== Equus caballus FOLH1, Folate hydrolase 1 [A0A5F5PSS5] ==

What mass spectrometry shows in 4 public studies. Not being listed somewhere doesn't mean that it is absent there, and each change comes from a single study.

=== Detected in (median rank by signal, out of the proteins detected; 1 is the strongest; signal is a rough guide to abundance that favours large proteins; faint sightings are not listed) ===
- myofibroblasts | no. 960 of 3200 (1 study)
- endometrium | no. 1400 of 2000 (1 study)
- superficial digital flexor tendon | no. 2200 of 4600 (1 study)
- deep digital flexor tendon | no. 2100 of 3900 (1 study)
- common digital extensor tendon | no. 2400 of 3800 (1 study)
- right ventricle | no. 3200 of 4600 (1 study)
- right atrium | no. 3300 of 4800 (1 study)